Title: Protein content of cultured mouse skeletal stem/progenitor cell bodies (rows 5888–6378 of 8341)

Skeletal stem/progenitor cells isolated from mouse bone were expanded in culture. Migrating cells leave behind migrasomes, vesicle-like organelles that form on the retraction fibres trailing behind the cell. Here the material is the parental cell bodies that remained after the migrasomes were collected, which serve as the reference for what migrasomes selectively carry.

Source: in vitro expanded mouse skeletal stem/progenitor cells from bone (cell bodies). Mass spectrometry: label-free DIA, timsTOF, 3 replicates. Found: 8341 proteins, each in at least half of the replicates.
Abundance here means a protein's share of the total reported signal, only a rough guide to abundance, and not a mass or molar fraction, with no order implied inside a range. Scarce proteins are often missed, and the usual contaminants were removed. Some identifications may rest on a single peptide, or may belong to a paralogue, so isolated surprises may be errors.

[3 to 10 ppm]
gene	description
Aatk	Serine/threonine-protein kinase LMTK1
Abhd10	Palmitoyl-protein thioesterase ABHD10, mitochondrial
Abhd17a	Alpha/beta hydrolase domain-containing protein 17A
Abl1	Tyrosine-protein kinase ABL1
Acbd6	Acyl-CoA-binding domain-containing protein 6
Adarb1	Double-stranded RNA-specific editase 1
Adgrf5	Adhesion G protein-coupled receptor F5
Aif1l	Allograft inflammatory factor 1-like
Akap8l	A-kinase anchor protein 8-like
Alad	Delta-aminolevulinic acid dehydratase
Alkbh4	Alpha-ketoglutarate-dependent dioxygenase alkB homolog 4
Als2	Alsin
Ammecr1	Nuclear protein AMMECR1
Amot	Angiomotin
Amt	Aminomethyltransferase, mitochondrial
Angpt4	Angiopoietin-4
Ankrd52	Serine/threonine-protein phosphatase 6 regulatory ankyrin repeat subunit C
Anp32c	Putative acidic leucine-rich nuclear phosphoprotein 32 family member C
Ap5b1	AP-5 complex subunit beta-1
Apbb2	Amyloid beta precursor protein binding family B member 2
Arb2a	Cotranscriptional regulator ARB2A
Arhgap22	Rho GTPase-activating protein 22
Arhgef10	Rho guanine nucleotide exchange factor 10
Arhgef18	Rho guanine nucleotide exchange factor 18
Arid4a	AT-rich interactive domain-containing protein 4A
Ark2n	Protein ARK2N
Arl11	ADP-ribosylation factor-like protein 11
Arl3	ADP-ribosylation factor-like protein 3
Arl6	ADP-ribosylation factor-like protein 6
Arl6ip6	ADP-ribosylation factor-like protein 6-interacting protein 6
Armcx1	Armadillo repeat-containing X-linked protein 1
Armh3	Armadillo-like helical domain-containing protein 3
Armt1	Damage-control phosphatase ARMT1
Arnt	Aryl hydrocarbon receptor nuclear translocator
Asap1	Arf-GAP with SH3 domain, ANK repeat and PH domain-containing protein 1
Asb6	Ankyrin repeat and SOCS box protein 6
Atg101	Autophagy-related protein 101
Atg16l1	Autophagy-related protein 16-1
Atg4a	Cysteine protease ATG4A
Atp6v0c	V-type proton ATPase 16 kDa proteolipid subunit c
Bach1	Transcription regulator protein BACH1
Bcar3	Breast cancer anti-estrogen resistance protein 3 homolog
Bckdha	2-oxoisovalerate dehydrogenase subunit alpha, mitochondrial
Bcl2l2	Bcl-2-like protein 2
Bclaf1	Bcl-2-associated transcription factor 1
Bcr	Breakpoint cluster region protein
Birc2	Baculoviral IAP repeat-containing protein 2
Borcs6	BLOC-1-related complex subunit 6
Borcs7	BLOC-1-related complex subunit 7
Brat1	Integrator complex assembly factor BRAT1
Brms1l	Breast cancer metastasis-suppressor 1-like protein
Btbd1	BTB/POZ domain-containing protein 1
Bud13	BUD13 homolog
C1qtnf5	Complement C1q tumor necrosis factor-related protein 5
C9orf72	Guanine nucleotide exchange factor C9orf72 homolog
Ca3	Carbonic anhydrase 3
Calb2	Calretinin
Camsap2	Calmodulin-regulated spectrin-associated protein 2
Castor2	Cytosolic arginine sensor for mTORC1 subunit 2
Cbx8	Chromobox protein homolog 8
Ccdc150	Coiled-coil domain-containing protein 150
Ccdc91	Coiled-coil domain-containing protein 91
Ccl7	C-C motif chemokine 7
Ccne1	G1/S-specific cyclin-E1
Ccny	Cyclin-Y
Cd63	CD63 antigen
Cdc37l1	Hsp90 co-chaperone Cdc37-like 1
Cdc42ep5	Cdc42 effector protein 5
Cdc42se2	CDC42 small effector protein 2
Cdk9	Cyclin-dependent kinase 9
Cetn3	Centrin-3
Cfap20	Cilia- and flagella-associated protein 20
Chac2	Putative glutathione-specific gamma-glutamylcyclotransferase 2
Chst7	Carbohydrate sulfotransferase 7
Cip2a	Protein CIP2A
Cmss1	Protein CMSS1
Cnnm4	Metal transporter CNNM4
Cnot4	CCR4-NOT transcription complex subunit 4
Cntrl	Centriolin
Coa6	Cytochrome c oxidase assembly factor 6 homolog
Col18a1	Collagen alpha-1(XVIII) chain
Coq3	Ubiquinone biosynthesis O-methyltransferase, mitochondrial
Coq5	2-methoxy-6-polyprenyl-1,4-benzoquinol methylase, mitochondrial
Coq8a	Atypical kinase COQ8A, mitochondrial
Cpm	Carboxypeptidase M
Cpn1	Carboxypeptidase N catalytic chain
Cpt1c	Palmitoyl thioesterase CPT1C
Crlf2	Cytokine receptor-like factor 2
Crtc3	CREB-regulated transcription coactivator 3
Csf1	Macrophage colony-stimulating factor 1
Ctdp1	RNA polymerase II subunit A C-terminal domain phosphatase
Cuedc2	CUE domain-containing protein 2
Custos	Protein CUSTOS
Cyth3	Cytohesin-3
Dcaf1	DDB1- and CUL4-associated factor 1
Dcaf10	DDB1- and CUL4-associated factor 10
Dgcr8	Microprocessor complex subunit DGCR8
Dgkd	Diacylglycerol kinase delta
Dgke	Diacylglycerol kinase epsilon
Dhrsx	Polyprenol dehydrogenase
Dhx8	ATP-dependent RNA helicase DHX8
Dicer1	Endoribonuclease Dicer
Disp1	Protein dispatched homolog 1
Dlg5	Disks large homolog 5
Dlgap5	Disks large-associated protein 5
Dnajb13	DnaJ homolog subfamily B member 13
Dnajc21	DnaJ homolog subfamily C member 21
Dph2	2-(3-amino-3-carboxypropyl)histidine synthase subunit 2
Dram2	DNA damage-regulated autophagy modulator protein 2
Dusp7	Dual specificity protein phosphatase 7
Eda2r	Tumor necrosis factor receptor superfamily member 27
Efcab14	EF-hand calcium-binding domain-containing protein 14
Ehbp1	EH domain-binding protein 1
Eif2ak3	Eukaryotic translation initiation factor 2-alpha kinase 3
Elac1	Zinc phosphodiesterase ELAC protein 1
Elmod2	ELMO domain-containing protein 2
Elp5	Elongator complex protein 5
Emilin2	EMILIN-2
Eml3	Echinoderm microtubule-associated protein-like 3
Epha2	Ephrin type-A receptor 2
Epx	Eosinophil peroxidase
Ercc1	DNA excision repair protein ERCC-1
Esf1	ESF1 homolog
Fam76b	Protein FAM76B
Fbxl15	F-box/LRR-repeat protein 15
Fbxl8	F-box/LRR-repeat protein 8
Fbxo45	F-box/SPRY domain-containing protein 1
Fchsd1	F-BAR and double SH3 domains protein 1
Fcsk	L-fucose kinase
Fgd1	FYVE, RhoGEF and PH domain-containing protein 1
Fmc1	Protein FMC1 homolog
Fntb	Protein farnesyltransferase subunit beta
Fpr2	Formyl peptide receptor 2
Frs2	Fibroblast growth factor receptor substrate 2
Fsd1	Fibronectin type III and SPRY domain-containing protein 1
Furin	Furin
Fxyd5	FXYD domain-containing ion transport regulator 5
Fzd1	Frizzled-1
Gab1	GRB2-associated-binding protein 1
Gabpb1	GA-binding protein subunit beta-1
Gadd45gip1	Large ribosomal subunit protein mL64
Galt	Galactose-1-phosphate uridylyltransferase
Ganc	Neutral alpha-glucosidase C
Gcc1	GRIP and coiled-coil domain-containing protein 1
Ggact	Gamma-glutamylaminecyclotransferase
Ggnbp2	Gametogenetin-binding protein 2
Gigyf1	GRB10-interacting GYF protein 1
Gle1	mRNA export factor GLE1
Glipr1	Glioma pathogenesis-related protein 1
Gng11	Guanine nucleotide-binding protein G(I)/G(S)/G(O) subunit gamma-11
Gon4l	GON-4-like protein
Gpam	Glycerol-3-phosphate acyltransferase 1, mitochondrial
Gpatch11	G patch domain-containing protein 11
Gpbp1	Vasculin
Gpc6	Glypican-6
Gpd1	Glycerol-3-phosphate dehydrogenase [NAD(+)], cytoplasmic
Gpn1	GPN-loop GTPase 1
Gpr108	Protein GPR108
Gprin3	G protein-regulated inducer of neurite outgrowth 3
Gpt2	Alanine aminotransferase 2
Gpx3	Glutathione peroxidase 3
Grb14	Growth factor receptor-bound protein 14
Grpel2	GrpE protein homolog 2, mitochondrial
Gtf3c4	General transcription factor 3C polypeptide 4
Guf1	Translation factor Guf1, mitochondrial
H2-DMb1	Class II histocompatibility antigen, M beta 1 chain
H2-Q8	H-2 class I histocompatibility antigen, Q8 alpha chain
Hacd4	Very-long-chain (3R)-3-hydroxyacyl-CoA dehydratase 4
Hddc2	5'-deoxynucleotidase HDDC2
Hdhd5	Haloacid dehalogenase-like hydrolase domain-containing 5
Heatr5b	HEAT repeat-containing protein 5B
Helz	Probable helicase with zinc finger domain
Hgfac	Hepatocyte growth factor activator serine protease
Hirip3	HIRA-interacting protein 3
Hpf1	Histone PARylation factor 1
Hps1	BLOC-3 complex member HPS1
Hspb8	Heat shock protein beta-8
Ifrd1	Interferon-related developmental regulator 1
Ift140	Intraflagellar transport protein 140 homolog
Ift27	Intraflagellar transport protein 27 homolog
Igf2bp1	Insulin-like growth factor 2 mRNA-binding protein 1
Igsf8	Immunoglobulin superfamily member 8
Il1b	Interleukin-1 beta
Il6st	Interleukin-6 receptor subunit beta
Imp3	U3 small nucleolar ribonucleoprotein protein IMP3
Inhba	Inhibin beta A chain
Ints9	Integrator complex subunit 9
Iqcb1	IQ calmodulin-binding motif-containing protein 1
Irs1	Insulin receptor substrate 1
Isca1	Iron-sulfur cluster assembly 1 homolog, mitochondrial
Isoc2b	Isochorismatase domain-containing protein 2B
Itga2	Integrin alpha-2
Itga7	Integrin alpha-7
Itgax	Integrin alpha-X
Itpkc	Inositol-trisphosphate 3-kinase C
Itpripl2	Inositol 1,4,5-trisphosphate receptor-interacting protein-like 2
Jmjd6	Bifunctional arginine demethylase and lysyl-hydroxylase JMJD6
Jmy	Junction-mediating and -regulatory protein
Jph2	Junctophilin-2
Jun	Transcription factor Jun
Kansl3	KAT8 regulatory NSL complex subunit 3
Kcnn4	Intermediate conductance calcium-activated potassium channel protein 4
Kdm3a	Lysine-specific demethylase 3A
Kdm4b	Lysine-specific demethylase 4B
Kdm5a	Lysine-specific demethylase 5A
Kif4	Chromosome-associated kinesin KIF4
Knstrn	Small kinetochore-associated protein
Kyat1	Kynurenine--oxoglutarate transaminase 1
Lancl3	LanC-like protein 3
Lats1	Serine/threonine-protein kinase LATS1
Lbh	Protein LBH
Lhfpl6	LHFPL tetraspan subfamily member 6 protein
Limk2	LIM domain kinase 2
Lipt2	Octanoyl-[acyl-carrier-protein]:protein N-octanoyltransferase LIPT2, mitochondrial
Loxl1	Lysyl oxidase homolog 1
Lrch2	Leucine-rich repeat and calponin homology domain-containing protein 2
Lrrc14	Leucine-rich repeat-containing protein 14
LRWD1	Leucine-rich repeat and WD repeat-containing protein 1
Lsm11	U7 snRNA-associated Sm-like protein LSm11
Lsm14b	Protein LSM14 homolog B
Ltv1	Protein LTV1 homolog
Lyar	Cell growth-regulating nucleolar protein
Lyrm2	LYR motif-containing protein 2
Lyset	Lysosomal enzyme trafficking factor
Lyz1	Lysozyme C-1
Lztr1	Leucine-zipper-like transcriptional regulator 1
Mad2l1bp	MAD2L1-binding protein
Maea	E3 ubiquitin-protein transferase MAEA
Mamld1	Mastermind-like domain-containing protein 1
Map3k2	Mitogen-activated protein kinase kinase kinase 2
Map4k3	Mitogen-activated protein kinase kinase kinase kinase 3
Mapk7	Mitogen-activated protein kinase 7
Marf1	Meiosis regulator and mRNA stability factor 1
Mars2	Methionine--tRNA ligase, mitochondrial
Matk	Megakaryocyte-associated tyrosine-protein kinase
Mau2	MAU2 chromatid cohesion factor homolog
Mblac2	Acyl-coenzyme A thioesterase MBLAC2
Mbnl3	Muscleblind-like protein 3
Mcee	Methylmalonyl-CoA epimerase, mitochondrial
Mcm3ap	Germinal-center associated nuclear protein
Med18	Mediator of RNA polymerase II transcription subunit 18
Mettl16	RNA N(6)-adenosine-methyltransferase METTL16
Mib1	E3 ubiquitin-protein ligase MIB1
Mical3	[F-actin]-monooxygenase MICAL3
Mkrn2	E3 ubiquitin-protein ligase makorin-2
Mlf2	Myeloid leukemia factor 2
Mlh1	DNA mismatch repair protein Mlh1
Mmrn1	Multimerin-1
Mpdz	Multiple PDZ domain protein
Mr1	Major histocompatibility complex class I-related protein 1
Mrps14	Small ribosomal subunit protein uS14m
Mrps23	Small ribosomal subunit protein mS23
Msrb2	Methionine-R-sulfoxide reductase B2, mitochondrial
mt-Nd2	NADH-ubiquinone oxidoreductase chain 2
Mt3	Metallothionein-3
Mtcl2	Microtubule cross-linking factor 2
Mtg1	Mitochondrial ribosome-associated GTPase 1
Mtmr10	Myotubularin-related protein 10
Mtnd1	NADH-ubiquinone oxidoreductase chain 1
Mtnd4	NADH-ubiquinone oxidoreductase chain 4
Mturn	Maturin
Myom1	Myomesin-1
Nck2	Cytoplasmic protein NCK2
Ncor2	Nuclear receptor corepressor 2
Nde1	Nuclear distribution protein nudE homolog 1
Ndel1	Nuclear distribution protein nudE-like 1
Ndfip2	NEDD4 family-interacting protein 2
Ndufb11	NADH dehydrogenase [ubiquinone] 1 beta subcomplex subunit 11, mitochondrial
Nek7	Serine/threonine-protein kinase Nek7
Nf2	Merlin
Nfya	Nuclear transcription factor Y subunit alpha
Nid1	Nidogen-1
Nkrf	NF-kappa-B-repressing factor
Nlrc4	NLR family CARD domain-containing protein 4
Nmnat3	Nicotinamide/nicotinic acid mononucleotide adenylyltransferase 3
Nmrk1	Nicotinamide riboside kinase 1
Npl	N-acetylneuraminate lyase
Nprl3	GATOR1 complex protein NPRL3
Nsa2	Ribosome biogenesis protein NSA2 homolog
Nsd1	Histone-lysine N-methyltransferase, H3 lysine-36 specific
Ntaq1	Protein N-terminal glutamine amidohydrolase
Nudt19	Acyl-coenzyme A diphosphatase NUDT19
Nup42	Nucleoporin NUP42
Ogn	Mimecan
Orc3	Origin recognition complex subunit 3
Osbpl2	Oxysterol-binding protein-related protein 2
Oscp1	Protein OSCP1
P2rx1	P2X purinoceptor 1
Pbk	Lymphokine-activated killer T-cell-originated protein kinase
Pcmtd2	Protein-L-isoaspartate O-methyltransferase domain-containing protein 2
Pde5a	cGMP-specific 3',5'-cyclic phosphodiesterase
Pdk2	[Pyruvate dehydrogenase (acetyl-transferring)] kinase isozyme 2, mitochondrial
Pdk4	[Pyruvate dehydrogenase (acetyl-transferring)] kinase isozyme 4, mitochondrial
Pdp2	[Pyruvate dehydrogenase [acetyl-transferring]]-phosphatase 2, mitochondrial
Pex13	Peroxisomal membrane protein PEX13
Pex2	Peroxisome biogenesis factor 2
Phc2	Polyhomeotic-like protein 2
Phf2	Lysine-specific demethylase PHF2
Phospho1	Phosphoethanolamine/phosphocholine phosphatase
Pigo	GPI ethanolamine phosphate transferase 3, catalytic subunit
Pik3r5	Phosphoinositide 3-kinase regulatory subunit 5
Pla2g6	85/88 kDa calcium-independent phospholipase A2
Pla2r1	Secretory phospholipase A2 receptor
Plcg1	1-phosphatidylinositol 4,5-bisphosphate phosphodiesterase gamma-1
Plekha1	Pleckstrin homology domain-containing family A member 1
Plekhg3	Pleckstrin homology domain-containing family G member 3
Plekho1	Pleckstrin homology domain-containing family O member 1
Plxna3	Plexin-A3
Pnpla2	Patatin-like phospholipase domain-containing protein 2
Pold3	DNA polymerase delta subunit 3
Polr1d	DNA-directed RNA polymerases I and III subunit RPAC2
Polr1g	DNA-directed RNA polymerase I subunit RPA34
Polr3e	DNA-directed RNA polymerase III subunit RPC5
Polr3f	DNA-directed RNA polymerase III subunit RPC6
Pomt1	Protein O-mannosyl-transferase 1
Ppan	Suppressor of SWI4 1 homolog
Ppp1r10	Serine/threonine-protein phosphatase 1 regulatory subunit 10
Ppp1r37	Protein phosphatase 1 regulatory subunit 37
Prelid1	PRELI domain-containing protein 1, mitochondrial
Prkd1	Serine/threonine-protein kinase D1
Prnp	Major prion protein
Prpf18	Pre-mRNA-splicing factor 18
Psen2	Presenilin-2
Ptpn18	Tyrosine-protein phosphatase non-receptor type 18
Ptprk	Receptor-type tyrosine-protein phosphatase kappa
Pts	6-pyruvoyl tetrahydrobiopterin synthase
Pyroxd1	Pyridine nucleotide-disulfide oxidoreductase domain-containing protein 1
Q8C708	Transmembrane protein C16orf54 homolog
Rab3ip	Rab-3A-interacting protein
Rabepk	Rab9 effector protein with kelch motifs
Rabl6	Rab-like protein 6
Rap1gap2	Rap1 GTPase-activating protein 2
Rasgrp2	RAS guanyl-releasing protein 2
Rbbp6	E3 ubiquitin-protein ligase RBBP6
Rbm43	RNA-binding protein 43
Rc3h1	Roquin-1
Rcbtb1	RCC1 and BTB domain-containing protein 1
Rcc1l	RCC1-like G exchanging factor-like protein
Retnlg	Resistin-like gamma
Rfk	Riboflavin kinase
Ric8b	Chaperone Ric-8B
Rin2	Ras and Rab interactor 2
Riok1	Serine/threonine-protein kinase RIO1
Rnf170	E3 ubiquitin-protein ligase RNF170
Rnf7	RING-box protein 2
Rnpc3	RNA-binding region-containing protein 3
Rnpepl1	Aminopeptidase RNPEPL1
Robo1	Roundabout homolog 1
Rpf1	Ribosome production factor 1
Rpp25l	Ribonuclease P protein subunit p25-like protein
Rps6kb1	Ribosomal protein S6 kinase beta-1
Rrp8	Ribosomal RNA-processing protein 8
Rtn2	Reticulon-2
Rwdd2b	RWD domain-containing protein 2B
S1pr1	Sphingosine 1-phosphate receptor 1
Samd4b	Protein Smaug homolog 2
Sbf2	Myotubularin-related protein 13
Sbno2	Protein strawberry notch homolog 2
Sdc4	Syndecan-4
Sdhaf4	Succinate dehydrogenase assembly factor 4, mitochondrial
Secisbp2l	Selenocysteine insertion sequence-binding protein 2-like
Selenok	Selenoprotein K
Selenos	Selenoprotein S
Setd1a	Histone-lysine N-methyltransferase SETD1A
Sft2d2	Vesicle transport protein SFT2B
Sft2d3	Vesicle transport protein SFT2C
Sgcb	Beta-sarcoglycan
Sgce	Epsilon-sarcoglycan
Sh3d19	SH3 domain-containing protein 19
Shroom3	Protein Shroom3
Sin3b	Paired amphipathic helix protein Sin3b
Sipa1l1	Signal-induced proliferation-associated 1-like protein 1
Slc25a15	Mitochondrial ornithine transporter 1
Slc25a19	Mitochondrial thiamine pyrophosphate carrier
Slc29a3	Equilibrative nucleoside transporter 3
Slc35c1	GDP-fucose transporter 1
Slc39a13	Zinc transporter ZIP13
Slc46a1	Proton-coupled folate transporter
Slc49a4	Solute carrier family 49 member 4
Slc6a4	Sodium-dependent serotonin transporter
Slc7a7	Y+L amino acid transporter 1
Slc9a9	Sodium/hydrogen exchanger 9
Slu7	Pre-mRNA-splicing factor SLU7
Smad5	Mothers against decapentaplegic homolog 5
Smarcal1	SWI/SNF-related matrix-associated actin-dependent regulator of chromatin subfamily A-like protein 1
Smarcd1	SWI/SNF-related matrix-associated actin-dependent regulator of chromatin subfamily D member 1
Smc5	Structural maintenance of chromosomes protein 5
Smg7	Nonsense-mediated mRNA decay factor SMG7
Smn1	Survival motor neuron protein
Smyd2	N-lysine methyltransferase SMYD2
Snip1	Smad nuclear-interacting protein 1
Snrnp27	U4/U6.U5 small nuclear ribonucleoprotein 27 kDa protein
Snx33	Sorting nexin-33
Sp3	Transcription factor Sp3
Spen	Msx2-interacting protein
Ss18	Protein SSXT
Stard4	StAR-related lipid transfer protein 4
Stau2	Double-stranded RNA-binding protein Staufen homolog 2
Steap1	STEAP1 protein
Stk39	STE20/SPS1-related proline-alanine-rich protein kinase
Strada	STE20-related kinase adapter protein alpha
Stxbp6	Syntaxin-binding protein 6
Sugp2	SURP and G-patch domain-containing protein 2
Sulf1	Extracellular sulfatase Sulf-1
Swi5	DNA repair protein SWI5 homolog
Synm	Synemin
Sytl4	Synaptotagmin-like protein 4
Tacc2	Transforming acidic coiled-coil-containing protein 2
Taf10	Transcription initiation factor TFIID subunit 10
Taf6l	TAF6-like RNA polymerase II p300/CBP-associated factor-associated factor 65 kDa subunit 6L
Tafazzin	Tafazzin
Tanc1	Protein TANC1
Tango2	Transport and Golgi organization 2 homolog
Tarbp2	RISC-loading complex subunit TARBP2
Tasor2	Protein TASOR 2
Tbc1d20	TBC1 domain family member 20
Tbc1d8b	TBC1 domain family member 8B
Tbrg1	Transforming growth factor beta regulator 1
Tcaf2	TRPM8 channel-associated factor 2
Tdp1	Tyrosyl-DNA phosphodiesterase 1
Thbs4	Thrombospondin-4
Themis2	Protein THEMIS2
Thnsl2	Threonine synthase-like 2
Tmbim1	Protein lifeguard 3
Tmcc1	Transmembrane and coiled-coil domains protein 1
Tmcc3	Transmembrane and coiled-coil domain protein 3
Tmco3	Transmembrane and coiled-coil domain-containing protein 3
Tmem115	Transmembrane protein 115
Tmem161b	Transmembrane protein 161B
Tmem231	Transmembrane protein 231
Tmem41a	Transmembrane protein 41A
Tmem9b	Transmembrane protein 9B
Tnk2	Activated CDC42 kinase 1
Tomm40l	Mitochondrial import receptor subunit TOM40B
Tp53	Cellular tumor antigen p53
Tpd52l1	Tumor protein D53
Traf1	TNF receptor-associated factor 1
Traf6	TNF receptor-associated factor 6
Trafd1	TRAF-type zinc finger domain-containing protein 1
Trappc10	Trafficking protein particle complex subunit 10
Trappc12	Trafficking protein particle complex subunit 12
Trim34a	E3 ubiquitin-protein ligase TRIM34A
Trit1	tRNA dimethylallyltransferase
Trps1	Zinc finger transcription factor Trps1
Tsc1	Hamartin
Tsc2	Tuberin
Ttc17	Tetratricopeptide repeat protein 17
Tti2	TELO2-interacting protein 2
Ttpal	Alpha-tocopherol transfer protein-like
Tuba8	Tubulin alpha-8 chain
Tusc1	Tumor suppressor candidate gene 1 protein homolog
Txnrd2	Thioredoxin reductase 2, mitochondrial
Tyw1	S-adenosyl-L-methionine-dependent tRNA 4-demethylwyosine synthase TYW1
Tyw3	tRNA wybutosine-synthesizing protein 3 homolog
Ubn2	Ubinuclein-2
Unc5b	Netrin receptor UNC5B
Urgcp	Up-regulator of cell proliferation
Uri1	Unconventional prefoldin RPB5 interactor
Use1	Vesicle transport protein USE1
Utp20	Small subunit processome component 20 homolog
Vcan	Versican core protein
Vhl	von Hippel-Lindau disease tumor suppressor
Vwf	von Willebrand factor
Wdr35	WD repeat-containing protein 35
Wdr4	tRNA (guanine-N(7)-)-methyltransferase non-catalytic subunit WDR4
Wdtc1	WD and tetratricopeptide repeats protein 1
Whr1	Winged helix repair factor 1
Wwc2	Protein WWC2
Wwox	WW domain-containing oxidoreductase
Wwp2	NEDD4-like E3 ubiquitin-protein ligase WWP2
Xylb	Xylulose kinase
Ydjc	Carbohydrate deacetylase
Yif1a	Protein YIF1A
Yipf6	Protein YIPF6
Ylpm1	YLP motif-containing protein 1
Ythdc2	3'-5' RNA helicase YTHDC2
Zbtb20	Zinc finger and BTB domain-containing protein 20
Zbtb7a	Zinc finger and BTB domain-containing protein 7A
Zc3h18	Zinc finger CCCH domain-containing protein 18
Zcchc17	Zinc finger CCHC domain-containing protein 17
Zdhhc3	Palmitoyltransferase ZDHHC3
Zdhhc5	Palmitoyltransferase ZDHHC5
Zdhhc7	Palmitoyltransferase ZDHHC7
Zfp36l2	mRNA decay activator protein ZFP36L2
Zgpat	Zinc finger CCCH-type with G patch domain-containing protein
Zmym4	Zinc finger MYM-type protein 4
Zmynd11	Zinc finger MYND domain-containing protein 11
Znf148	Zinc finger protein 148
Znf593	Zinc finger protein 593
Znhit3	Zinc finger HIT domain-containing protein 3
Znrd2	Protein ZNRD2